== SM 18:1;O2/16:0;O ==

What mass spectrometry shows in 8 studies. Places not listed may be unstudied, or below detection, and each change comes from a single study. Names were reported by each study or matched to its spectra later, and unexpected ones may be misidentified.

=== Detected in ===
• blood plasma (Homo sapiens) [4 studies]
• right ventricle (Rattus norvegicus) [2 studies]
• Jurkat cells (Homo sapiens) [1 study]
• activated T cell blasts (Homo sapiens) [1 study]
• heart (Mus musculus) [1 study]

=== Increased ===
• monocrotaline with vehicle vs control, in right ventricular free wall of adult male rats: 1.6× (n=10)